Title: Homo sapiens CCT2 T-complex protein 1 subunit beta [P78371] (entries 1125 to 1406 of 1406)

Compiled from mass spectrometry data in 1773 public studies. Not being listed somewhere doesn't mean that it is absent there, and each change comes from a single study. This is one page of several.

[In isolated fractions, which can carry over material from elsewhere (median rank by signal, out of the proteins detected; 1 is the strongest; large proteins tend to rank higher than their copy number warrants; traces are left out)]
• AMO-1 cells, cell surface; rank 290 of 2600 (3 studies, 120 to 530)
• BxPC-3 cells, culture medium; rank 280 of 2600 (1 study)
• umbilical vein endothelial cells, mitochondria (Homo sapiens with Acinetobacter baumannii); rank 280 of 2600 (1 study)
• trophectoderm stem cells, cell surface; rank 180 of 1000 (1 study)
• frontal cortex, sarkosyl-insoluble fraction; rank 150 of 720 (1 study)
• NLF cells, plasma membrane; rank 380 of 4300 (1 study)
• SK-BR-3 cells, membranes; rank 280 of 2500 (1 study)
• cardiac progenitor cells, extracellular vesicles; rank 180 of 960 (2 studies, 140 to 210)
• SH-SY5Y cells, mitochondria; rank 310 of 3000 (1 study)
• cerebral organoids, extracellular vesicles; rank 200 of 1300 (1 study)
• CD8+ T cells, extracellular vesicles; rank 140 of 580 (1 study)
• T cells, extracellular vesicles; rank 140 of 560 (1 study)
• myotubes, culture medium; rank 290 of 2500 (1 study)
• iPSC-derived astrocytes, culture medium; rank 330 of 3100 (1 study)
• HUVEC, extracellular matrix deposit; rank 240 of 1700 (1 study)
• angular gyrus, sarkosyl-insoluble fraction; rank 520 of 7500 (1 study)
• H1975 cells, culture medium; rank 210 of 1200 (1 study)
• endometrial tumor, extracellular vesicles; rank 180 of 900 (1 study)
• tumoroids, culture medium; rank 170 of 760 (1 study)
• SK-N-BE(2)-C cells, plasma membrane; rank 420 of 4900 (1 study)
• H1299 cells, nuclear inclusions; rank 350 of 3300 (1 study)
• A549 cells, culture medium; rank 330 of 2900 (2 studies, 230 to 420)
• omentum, extracellular matrix; rank 170 of 730 (1 study)
• umbilical vein endothelial cells, mitochondria; rank 330 of 2900 (1 study)
• HEK293 cells, polysome fractions 9-10; rank 330 of 2900 (1 study)
• A431 cells, culture medium; rank 210 of 1100 (1 study)
• dental pulp stem cells, culture medium; rank 300 of 2300 (1 study)
• breast adipose tissue, extracellular vesicles; rank 300 of 2300 (1 study)
• neuroblastoma xenograft, plasma membrane; rank 410 of 4300 (1 study)
• NCCIT cells, membranes; rank 370 of 3400 (1 study)
• regulatory T cells, extracellular vesicles; rank 180 of 840 (1 study)
• RPE1 cells, chromatin; rank 430 of 4600 (1 study)
• platelets, secretome; rank 280 of 1900 (1 study)
• SW480 cells, culture medium; rank 390 of 3700 (2 studies, 170 to 600)
• L363 cells, cell surface; rank 350 of 3000 (1 study)
• LS1034 cells, culture medium; rank 490 of 5700 (1 study)
• U2OS cells, mitochondria; rank 300 of 2100 (1 study)
• retinal pigment epithelium, mitochondria-enriched fraction; rank 420 of 4100 (1 study)
• MIA PaCa-2 cells, soluble fraction; rank 290 of 2000 (1 study)
• Huh7 cells, nucleus; rank 420 of 4200 (1 study)
• induced pluripotent stem cells, culture medium; rank 260 of 1600 (1 study)
• BV-173 cells, cell surface; rank 330 of 2500 (1 study)
• hippocampus, lysis buffer extract; rank 440 of 4300 (1 study)
• Huh7 cells, culture medium; rank 250 of 1400 (1 study)
• HaCaT cells, culture medium; rank 220 of 1100 (1 study)
• metastatic melanoma tissue, extracellular vesicles; rank 520 of 6000 (1 study)
• keratinocytes, integrin adhesion complexes; rank 260 of 1500 (1 study)
• ASC52telo cells, extracellular vesicles; rank 420 of 3700 (1 study)
• neutrophils, cytosol; rank 270 of 1500 (1 study)
• cancer-associated myofibroblasts, culture medium; rank 220 of 1000 (1 study)
• glioblastoma cells, mitochondria-associated membranes; rank 600 of 7500 (1 study)
• natural killer cells, extracellular vesicles; rank 190 of 700 (1 study)
• Jurkat cells, nucleus; rank 310 of 1900 (1 study)
• aortic valve, extracellular vesicles; rank 210 of 900 (1 study)
• skin, cellular extract; rank 270 of 1500 (1 study)
• neuroblastoma tumoroids, culture medium; rank 250 of 1200 (1 study)
• HEK293 cells, nucleus; rank 250 of 1200 (1 study)
• THP-1 cells, culture medium; rank 320 of 2000 (1 study)
• HEK293 cells, Sarkosyl-soluble fraction; rank 420 of 3300 (1 study)
• SUP-B15 cells, cell surface; rank 350 of 2300 (1 study)
• PNT2 cells, membranes; rank 400 of 3000 (1 study)
• T128 cells, cell surface; rank 390 of 2800 (1 study)
• KU812 cells, RNA-binding proteome; rank 280 of 1400 (1 study)
• A3.01 cells, extracellular vesicles; rank 210 of 770 (1 study)
• bronchial epithelial cells, mucus; rank 470 of 4000 (1 study)
• KBM-7 cells, chromatin; rank 430 of 3200 (1 study)
• HepG2 cells, culture medium; rank 250 of 1100 (1 study)
• fibroblasts, culture medium; rank 280 of 1300 (1 study)
• HEK293F cells, sucrose cushion pellet; rank 350 of 2000 (1 study)
• MCF10A cells, extracellular vesicles; rank 250 of 1000 (3 studies, 180 to 370)
• AsPC-1 cells, culture medium; rank 290 of 1300 (1 study)
• nasal epithelial cells, mucus; rank 500 of 4000 (1 study)
• HEK293T cells, mitochondria; rank 420 of 2800 (1 study)
• THP-1 macrophages, culture medium; rank 250 of 970 (3 studies, 40 to 260)
• retina, lysis buffer extract; rank 540 of 4400 (1 study)
• 3D bone model, culture medium; rank 390 of 2300 (1 study)
• RS4;11 cells, cell surface; rank 420 of 2600 (1 study)
• HEK293F cells, nucleus; rank 600 of 5100 (1 study)
• U2OS cells, SDS-insoluble fraction; rank 270 of 1000 (1 study)
• breast cancer cell lines, culture medium; rank 320 of 1500 (1 study)
• carotid atherosclerotic plaque, extracellular vesicles; rank 260 of 900 (1 study)
• T24 cells, extracellular matrix; rank 250 of 880 (1 study)
• KOPN-8 cells, cell surface; rank 390 of 2100 (1 study)
• cerebral cortex, insoluble fraction; rank 300 of 1200 (1 study)
• mesenchymal stromal cells, extracellular vesicles; rank 400 of 2200 (1 study)
• RPMI 8226 cells, cell surface; rank 460 of 2900 (2 studies, 430 to 500)
• NCI-H358 tumoroids, extracellular matrix extract; rank 430 of 2500 (1 study)
• pancreatic stellate cells, cell surface; rank 360 of 1800 (1 study)
• SK-N-AS cells, plasma membrane; rank 570 of 4400 (1 study)
• HL-60 cells, nucleus; rank 350 of 1600 (2 studies, 170 to 530)
• keratinocytes, culture medium; rank 350 of 1600 (1 study)
• HEK293 cells, exported nanoparticle-condensate complexes; rank 440 of 2500 (1 study)
• blood plasma, extracellular vesicles; rank 340 of 1500 (3 studies, 270 to 420)
• white matter, extracellular vesicles; rank 520 of 3500 (1 study)
• fibroblasts, mitochondria-enriched membranes; rank 500 of 3100 (1 study)
• hippocampus, RIPA buffer extract; rank 590 of 4200 (1 study)
• TOM-1 cells, cell surface; rank 440 of 2300 (1 study)
• appendix, lysosome-enriched fraction; rank 430 of 2100 (1 study)
• brain, total lysate; rank 310 of 1100 (1 study)
• amniotic mesenchymal stem cells, culture medium; rank 290 of 970 (1 study)
• amniotic fluid, extracellular vesicles; rank 600 of 4100 (2 studies, 430 to 770)
• REH cells, cell surface; rank 450 of 2300 (1 study)
• U2OS cells, nucleus; rank 520 of 3100 (1 study)
• BEL-1 cells, cell surface; rank 460 of 2300 (1 study)
• circulating angiogenic cells, culture medium; rank 320 of 1100 (1 study)
• DOK cells, migrasomes; rank 450 of 2300 (1 study)
• HF-TERT fibroblasts, cell surface (Homo sapiens with human cytomegalovirus); rank 410 of 1700 (1 study)
• middle frontal gyrus, membranes; rank 410 of 1700 (1 study)
• HAP1 cells, mitochondria; rank 530 of 2700 (1 study)
• plasma cells, cell surface; rank 610 of 3500 (1 study)
• MM.1S cells, cell surface; rank 560 of 2900 (1 study)
• SEM cells, cell surface; rank 510 of 2400 (1 study)
• WI-26 fibroblasts, culture medium; rank 460 of 2000 (1 study)
• aorta, whole extract; rank 370 of 1200 (1 study)
• EBV B lymphoblastoid cells, cell surface; rank 550 of 2700 (1 study)
• HBEC34-KT cells, culture medium; rank 390 of 1400 (1 study)
• stem cells from human exfoliated deciduous teeth, culture medium; rank 490 of 2100 (1 study)
• ARH-77 cells, cell surface; rank 540 of 2500 (1 study)
• HT-1197 cells, amyloid fraction; rank 410 of 1500 (1 study)
• liver, low-speed pellet; rank 650 of 3600 (1 study)
• ascites, extracellular vesicles; rank 420 of 1500 (1 study)
• brain, sarkosyl-insoluble fraction; rank 550 of 2500 (1 study)
• lung, extracellular vesicles; rank 480 of 1800 (1 study)
• myoblasts, membranes; rank 610 of 3000 (1 study)
• K562 cells, mitochondria; rank 630 of 3100 (1 study)
• aorta, anion exchange late peak; rank 460 of 1700 (1 study)
• HepG2 cells, mitochondria; rank 460 of 1700 (1 study)
• BJ fibroblasts, protein aggregates; rank 440 of 1500 (1 study)
• substantia nigra, neuromelanin granules; rank 480 of 1800 (1 study)
• T47D cells, mitochondria; rank 520 of 2100 (1 study)
• induced pluripotent stem cells, mitochondria-enriched membranes; rank 660 of 3300 (1 study)
• glomerulus, cellular fraction; rank 550 of 2300 (1 study)
• lung adenocarcinoma cell lines, membranes; rank 550 of 2200 (1 study)
• HEK293 cells, chromatin; rank 810 of 4500 (1 study)
• brain white matter, myelin; rank 820 of 4600 (1 study)
• ARPE-19 cells, extracellular vesicles; rank 510 of 1700 (1 study)
• bone marrow mesenchymal stromal cells, culture medium; rank 550 of 1900 (1 study)
• P493-6 cells, membranes; rank 660 of 2700 (1 study)
• MDS-L cells, nucleus; rank 630 of 2400 (1 study)
• blood plasma, depleted of abundant proteins; rank 610 of 2200 (3 studies, 400 to 620)
• K562 cells, mitochondria insoluble fraction; rank 690 of 2700 (1 study)
• lung, soluble fraction; rank 670 of 2300 (1 study)
• SH-SY5Y cells, cell surface; rank 690 of 2300 (1 study)
• MRC-5 cells, membranes; rank 810 of 2800 (1 study)
• foreskin fibroblasts, nucleus; rank 1300 of 4500 (1 study)

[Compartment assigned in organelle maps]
• cytoplasm; MRC-5 cells, fibroblasts, HCT116 cells
• cytosol; NCI-H1568 cells, NCI-H1975 cells, NCI-H2009 cells, NCI-H727 cells, HFFF2 cells, THP-1 cells, iNeurons

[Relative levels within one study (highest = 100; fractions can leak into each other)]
• fractions of HEK293 cells: plasma membrane 100, cytosol 74, whole 48, crude membranes 25
• SQ20B cells 100, JSQ-3 cells 38, SCC61 cells 22
• U-937 cells 100, SIG-M5 cells 99, HEL92.1.7 cells 98, EOL-1 cells 92, down to MM6 cells 47
• COR-L24 cells 100, KYSE-270 cells 79, TT cells 48, SU.86.86 cells 45
• SK-BR-3 cells membranes 100, PNT2 cells membranes 81, Caco-2 cells membranes 18
• fractions of trophectoderm stem cells: whole 100, extracellular vesicles 92, nanovesicles 6
• Huh7 cells 100, HLE cells 100, HuH-1 cells 96, HLF cells 91, down to SNU-387 cells 45
• HPAC cells 100, MIA PaCa-2 cells 72, PANC-1 cells 64, Panc 10.05 cells 57, down to AsPC-1 cells 48
• Huh7 cells 100, HLE cells 100, HuH-1 cells 97, HLF cells 90, down to SNU-387 cells 44
• PANC-1 cells 100, PANC-1 and stellate cell co-culture 68, pancreatic stellate cells 10
• PANC-1 cells 100, PANC-1 and stellate cell co-culture 76, pancreatic stellate cells 28
• ES-2 cells 100, IGROV1 cells 80, JHOC-5 cells 77, OVSAHO cells 76, down to CaOV3 cells 46
• fractions of neural stem cells: cytosol 100, whole 89, nucleus 41
• fractions of HEK293T cells: microsomes 100, whole 55, REEP5-positive ER membrane vesicles 35
• fractions of aorta: whole extract 100, anion exchange late peak 89, anion exchange early peak 48
• fractions of MDA-MB-231 cells: small extracellular vesicles 100, blebbisomes 62, large extracellular vesicles 62, motile vesicles 46

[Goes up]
• PeS-9 (4 µM, 48 h) vs DMSO vehicle, in human 22Rv1 prostate cancer cells: 1.8x (n=3)
• EBV infection (2 days) vs uninfected, in primary B cells isolated from human peripheral blood and cultured: 1.4x (n=3)
• EBV infection (4 days) vs uninfected, in primary B cells isolated from human peripheral blood and cultured: 1.5x (n=3)
• EBV infection (7 days) vs uninfected, in primary B cells isolated from human peripheral blood and cultured: 1.4x (n=3)
• SARS-CoV-2 infection (24 h) vs mock, in human Calu-3 cells: 1.9x (n=3)
• colon tumour vs non-tumour mucosa, in extracellular vesicles isolated from the interstitium of human colon tissue: 1.6x (n=10)
• V8 protease (24 h) vs vehicle control, in culture medium of human HaCaT keratinocytes: 1.6x (n=5)
• heat shock vs control, in crude chromatin fraction of human HEK293 cells: 1.5x (n=3)
• MG132 vs DMSO in cysteine-free medium, in human HEK293T cells: 1.8x (n=4)
• MARCHF6 knockout vs non-targeting control, in human HEK293T cells: 1.3x (n=3)
• HNF4A DNA-binding domain deletion vs wild type, at day 9, in hepatic progenitor cells (day 9 of differentiation) derived from human embryonic stem cells: 2.7x (n=4)
• HNF4A SUMO consensus motif mutant (K365R, D367A) vs wild type, at day 9, in hepatic progenitor cells (day 9 of differentiation) derived from human embryonic stem cells: 2.3x (n=4)
• HNF4A DNA-binding domain deletion vs wild type, at day 16, in immature hepatocytes (day 16 of differentiation) derived from human embryonic stem cells: 2.4x (n=4)
• JC polyomavirus infection (day 28) vs mock infection, in small extracellular vesicles from the supernatant of human iPSC-derived astrocytes: 1.7x (n=4)
• chronic BRAF-inhibitor resistant vs parental, both DMSO-treated, in human K029A melanoma cells: 1.5x (n=3)
• ATP6V1E1 knockdown vs non-targeting control, in lysosomes isolated by Lyso-IP from human K562 CRISPRi cells (total lysosomal extract): 1.6x (n=3)
• 10 nM crenolanib plus 50 nM HPI-1 vs DMSO control, in extracellular vesicles secreted by human MOLM-14 acute myeloid leukemia cells: 1.3x (n=3)
• cisplatin-induced drug-resistant cells vs parental, in single human PC3 prostate cancer cells: 2.6x (n=72)
• signet ring carcinoma cells vs non-cancerous epithelial cells, in laser-microdissected cells from formalin-fixed prostate tissue of a patient with signet ring cell carcinoma: 1.6x (n=3)
• 12 h after enzymatic dissociation vs undissociated monolayer, in human induced pluripotent stem cell-derived retinal pigment epithelium monolayers: 1.4x (n=3)
• 48 h after enzymatic dissociation vs undissociated monolayer, in human induced pluripotent stem cell-derived retinal pigment epithelium monolayers: 1.4x (n=3)
• psoriatic lesional skin vs healthy skin, in skin biopsies of human volunteers and psoriasis patients: 2.2x (n=5)
• lesional vs normally looking skin of psoriasis patients, in skin biopsies of human volunteers and psoriasis patients: 1.6x (n=5)
• ELX/TEZ/IVA treatment vs baseline before treatment, in sputum of people with cystic fibrosis: 1.5x (n=23)
• H2O2 (60 min) vs untreated, in chromatin fraction of human U2OS cells: 2x (n=4)

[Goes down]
• STM METTL3 inhibitor vs DMSO, in cultured human cells: 1.4x (n=4)
• 60 days of differentiation vs undifferentiated stem cells, in human neocortex-derived neuroepithelial stem cell cultures: 1.5x (n=3)
• 90 days of differentiation vs undifferentiated stem cells, in human neocortex-derived neuroepithelial stem cell cultures: 1.5x (n=3)
• 120 days of differentiation vs undifferentiated stem cells, in human neocortex-derived neuroepithelial stem cell cultures: 1.8x (n=2)
• 3D bioreactor vs 2D plate culture, supermeres, in conditioned medium of human DiFi colorectal cancer cells: 3.6x (n=3)
• MRPS27 knockout vs wild type, in human HEK293 cells: 1.8x (n=4)
• MRPS31 knockout vs wild type, in human HEK293 cells: 1.5x (n=4)
• cPDS vs untreated, in human HEK293T cells: 1.6x (n=5)
• day 12 of hepatogenic differentiation vs day 0 undifferentiated, in human induced pluripotent stem cells undergoing hepatogenic differentiation: 2.5x (n=4)
• day 12 of HC3X differentiation vs day 0 undifferentiated, in human induced pluripotent stem cells undergoing hepatogenic differentiation: 3.9x (n=4)
• day 20 of HC3X differentiation vs day 0 undifferentiated, in human induced pluripotent stem cells undergoing hepatogenic differentiation: 2.9x (n=4)
• induced hepatocytes vs iPSCs, both control, in induced hepatocytes differentiated from human iPSCs in culture vs human induced pluripotent stem cells: 2.4x (n=5)
• Ngn2-induced neurons (18 days) vs hiPSCs, in human hiPSC-derived Ngn2-induced neurons vs human hiPSCs: 1.6x (n=2)
• day 4 vs day 0 of neuronal differentiation, in H9 human embryonic stem cells differentiating into induced neurons by NGN2 induction: 1.4x (n=2)
• day 6 vs day 0 of neuronal differentiation, in H9 human embryonic stem cells differentiating into induced neurons by NGN2 induction: 1.5x (n=2)
• day 12 vs day 0 of neuronal differentiation, in H9 human embryonic stem cells differentiating into induced neurons by NGN2 induction: 1.4x (n=2)
• pro-fibrotic conditions (no bFGF, higher seeding density) vs control (bFGF), in decellularized extracellular matrix deposited by iPSC-derived cardiac fibroblasts: 1.9x (n=3)
• day 17 of differentiation vs day 0, in human induced pluripotent stem cells differentiated into keratinocytes in culture: 1.5x (n=5)
• day 7 of neuronal differentiation vs undifferentiated iPSCs, in human KOLF2.1J iPSCs differentiated into neurons in culture: 1.5x (n=5)
• day 7 of differentiation vs day 0 iPSCs, in human Ff-I01 iPSCs differentiated into hepatocyte-like cells in 2D culture: 1.6x (n=3)
• day 9 of differentiation vs day 0 iPSCs, in human Ff-I01 iPSCs differentiated into hepatocyte-like cells in 2D culture: 1.6x (n=3)
• day 11 of differentiation vs day 0 iPSCs, in human Ff-I01 iPSCs differentiated into hepatocyte-like cells in 2D culture: 2x (n=3)
• day 13 of differentiation vs day 0 iPSCs, in human Ff-I01 iPSCs differentiated into hepatocyte-like cells in 2D culture: 2.8x (n=3); this study has 2 more such comparisons
• palbociclib (7 days) vs DMSO, in serum-containing medium, in human MDA-MB-231 breast cancer cells: 1.4x (n=2)
• CREB knockdown vs control, in human neuroblastoma cells: 1.8x (n=3)
• 500 nM brequinar (7 days) vs DMSO, in human PaTu-8902 pancreatic cancer cells: 1.4x (n=3)
• 5 uM brequinar (7 days) vs DMSO, in human PaTu-8902 pancreatic cancer cells: 1.4x (n=3)
• erythrocytes vs circulating reticulocytes, in human erythrocytes isolated from peripheral blood vs human circulating reticulocytes isolated from peripheral blood: 1.9x (n=4)
• blood frozen at -80 °C for 21 days vs fresh, ghosts, in hemoglobin-depleted erythrocyte ghosts from human donor blood: 5.3x (n=3)
• day 3 vs day 0 of neuronal induction, 2D culture, in human ReNcell neural stem cells differentiated into neurons: 1.6x (n=2)
• day 8 vs day 0 of neuronal induction, 2D culture, in human ReNcell neural stem cells differentiated into neurons: 1.6x (n=2)
• day 18 vs day 0 of neuronal induction, 2D culture, in human ReNcell neural stem cells differentiated into neurons: 1.5x (n=2)
• differentiated vs undifferentiated, wild type, in human SH-SY5Y neuroblastoma cells: 1.7x (n=3)
• retinoic acid in 10% FBS for 6 days vs undifferentiated, in human SH-SY5Y neuroblastoma cells: 1.5x (n=3)
• 500 nM decitabine vs untreated, in human SKOV3-IP1 ovarian cancer cells: 1.6x (n=3)
• oxaliplatin vs untreated, both with OGT knockdown, in human SW620 colorectal cancer cells: 1.5x (n=3)
• Sertoli cell only syndrome vs obstructive azoospermia with normal spermatogenesis, in formalin-fixed paraffin-embedded testis biopsies from men with azoospermia: 1.9x (n=9)
• 40 nM bis-HTE-dd-cGAMP for 18 h vs untreated, in human THP-1 monocytic cells: 1.5x (n=4)
• osteoblastic vs osteolytic prostate cancer bone metastasis, in decalcified lumbar vertebral cancellous bone from human cadavers: 1.6x (n=14)

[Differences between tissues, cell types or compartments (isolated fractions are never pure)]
• embryonal carcinoma cells vs foreskin fibroblasts, in Homo sapiens: 1.6x higher (n=3)
• anion exchange early peak vs protein extract, in guanidine-HCl extracts of thoracic aortic aneurysm tissue from patients: 2.1x lower (n=3)
• anion exchange late peak vs early peak, in guanidine-HCl extracts of thoracic aortic aneurysm tissue from patients: 1.9x higher (n=3)
• EV-rich SEC fraction vs bulk protein SEC fraction, in Homo sapiens ascites: 5.6x higher (n=12)
• P1 subpopulation vs unfractionated bulk sEVs, in Homo sapiens cardiac progenitor cells extracellular vesicles: 1.6x lower (n=4)
• nucleus vs cytosol, resting cells, in Homo sapiens CD4+ T cells: 3.9x lower (n=3)
• membrane/organelle fraction vs cytosol, resting cells, in Homo sapiens CD4+ T cells: 2.4x lower (n=3)
• nucleus vs cytoplasm in mock-infected cells, in Homo sapiens cultured cells: 3.9x lower (n=4)
• exomeres vs extracellular vesicle pellet, 3D culture, in conditioned medium of human DiFi colorectal cancer cells: 3x lower (n=3)
• supermeres vs extracellular vesicle pellet, 3D culture, in conditioned medium of human DiFi colorectal cancer cells: 7.5x lower (n=3)
• fibroblasts vs iPSCs, in Homo sapiens: 1.6x lower (n=3)
• nuclear vs cytoplasmic fraction, mock-infected, in Homo sapiens foreskin fibroblasts: 3.8x lower (n=3)
• nuclear fraction vs cytoplasmic fraction, in Homo sapiens HEK293F cells: 7.3x lower (n=4)
• microsomes vs cell lysate, in human HEK293T cells expressing cleavable epitope-tagged REEP5: 1.6x higher (n=3)
• microsomes vs cell lysate, in human HEK293T cells expressing cleavable epitope-tagged SEC61b: 1.6x higher (n=3)
• neurites vs somata, wild-type ZNF804A, in Homo sapiens iPSC-derived cortical neurons: 1.7x higher (n=5)
• liver sinusoidal endothelial cells vs hepatocytes, in Homo sapiens: 1.9x higher (n=3)
• MCF-7 vs HEK293 cells, in Homo sapiens: 1.8x lower (n=3)
• MDA-MB-231 exosomes vs MCF7 exosomes, in Homo sapiens extracellular vesicles: 3.5x higher (n=4)
• MoVes vs small EVs, in extracellular vesicles from human MDA-MB-231 breast cancer cells: 2.1x lower (n=3)
• MDA-MB-453 exosomes vs MCF7 exosomes, in Homo sapiens extracellular vesicles: 2.3x higher (n=4)
• nucleus vs whole cell input, in human neural stem cells: 2x lower (n=4)
• nucleus vs cytosol, in human neural stem cells: 2.4x lower (n=4)
• hSYN1::dTomato+ neurons vs SOX2::EGFP+ progenitors at day 40, in Homo sapiens: 1.4x higher (n=3)
• hSYN1::dTomato+ neurons vs SOX2::EGFP+ progenitors at day 60, in Homo sapiens: 1.3x higher (n=3)
• hSYN1::dTomato+ neurons vs SOX2::EGFP+ progenitors at day 90, in Homo sapiens: 1.4x higher (n=3)
• PC3 vs 22RV1 cells, both vehicle controls in full medium, in Homo sapiens: 1.7x higher (n=2)
• spinal cord vs cerebral cortex, in formalin-fixed paraffin-embedded mid-gestation human fetal brain tissue (14-16 gestational weeks): 1.8x lower (n=6)
• small extracellular vesicles vs cell lysate, in human SW480 colorectal cancer cells: 2.8x lower (n=3)
• large extracellular vesicles vs cell lysate, in human SW480 colorectal cancer cells: 2.3x lower (n=3)
• small extracellular vesicles vs cell lysate, in human SW620 colorectal cancer cells: 3.9x lower (n=3)
• large extracellular vesicles vs cell lysate, in human SW620 colorectal cancer cells: 2.3x lower (n=3)
• extruded nanovesicles vs whole cell lysate, in Homo sapiens trophectoderm stem cells: 15x lower (n=5)

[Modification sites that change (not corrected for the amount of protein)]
• K119 acetylation (P78371): HDAC3 knockout with catalytically inactive HDAC3 vs wild type, in human HAP1 cells: 1.6x lower (n=3)
• K119 GlyGly(K) remnant of ubiquitin and ISG15 conjugation (P78371): ISG15 knockdown vs control, in lipid droplets isolated from oleic acid-treated, Mycobacterium tuberculosis-infected human THP-1 macrophages: 3.7x lower (n=3)
• K176 acetylation (P78371): HDAC3 knockout with catalytically inactive HDAC3 vs wild type, in human HAP1 cells: 1.8x lower (n=3)
• K204 acetylation (P78371): HDAC3 knockout with catalytically inactive HDAC3 vs wild type, in human HAP1 cells: 1.5x lower (n=3)
• K230 acetylation (P78371): HDAC3 knockout with catalytically inactive HDAC3 vs wild type, in human HAP1 cells: 1.4x lower (n=3)
• K250 acetylation (P78371): HDAC3 knockout with catalytically inactive HDAC3 vs wild type, in human HAP1 cells: 1.4x lower (n=3)
• K272 acetylation (P78371): HDAC3 knockout with catalytically inactive HDAC3 vs wild type, in human HAP1 cells: 1.4x lower (n=3)
• S260 phosphorylation (P78371): 30 min anti-IgM stimulation vs unstimulated, both with DMSO solvent, in human BL-2 Burkitt lymphoma cells: 3x higher (n=2)
• S260 phosphorylation (P78371): bFGF (50 ng/ml, 5 min) vs PBS, both with DMSO pretreatment, in human D425 medulloblastoma cells: 1.5x higher (n=3)
• S260 phosphorylation (P78371): USP7 inhibitor (4 h) vs untreated, in human retinal pigment epithelial cells: 1.3x higher (n=2)
• S260 phosphorylation (P78371): okadaic acid vs untreated, in human retinal pigment epithelial cells: 6.9x higher (n=3)
• S260 phosphorylation (P78371): DYRK1B-SFB overexpression (doxycycline, 36 h) vs DYRK1B control line, in human RPE1 epithelial cells: 1.7x higher (n=2)
• S260 phosphorylation (P78371): LB-100 (4 µM, 12 h) vs untreated, in human SW-480 colorectal adenocarcinoma cells: 7.4x higher (n=4)
• S260 phosphorylation (P78371): soluble Siglec-9 glycopolypeptide vs vehicle, both with LPS for 5 min, in CMAS knockout THP-1 macrophages stimulated with LPS: 1.6x lower (n=3)
• S3 phosphorylation (P78371): Salmonella infection (30 min) vs uninfected, in human HCT116 cells: 1.7x higher (n=3)
• S3 phosphorylation (P78371): Salmonella infection (2 h) vs uninfected, in human HCT116 cells: 1.9x higher (n=3)
• S3 phosphorylation (P78371): 10% serum (10 min) vs untreated, in human ML-1 cells: 12x lower (n=4)
• S3 phosphorylation (P78371): vvDD-IL2 vaccinia virus infection vs mock, in human PANC-1 pancreatic carcinoma cells: 5.1x higher (n=4)
• S3 phosphorylation (P78371): lipid-tethered Siglec-9 glycopolypeptide vs vehicle, both with LPS for 5 min, in CMAS knockout THP-1 macrophages stimulated with LPS: 3.2x higher (n=3)
• S5 phosphorylation (P78371): 18 nM carfilzomib (24 h) vs DMSO, in human MM.1S multiple myeloma cells: 9.5x higher (n=3)
• S60 phosphorylation (P78371): okadaic acid vs untreated, in human retinal pigment epithelial cells: 2.6x higher (n=3)
• T242 phosphorylation (P78371): 10% serum (10 min) vs untreated, in human cardiac myocytes (HCM) in culture: 11x higher (n=4)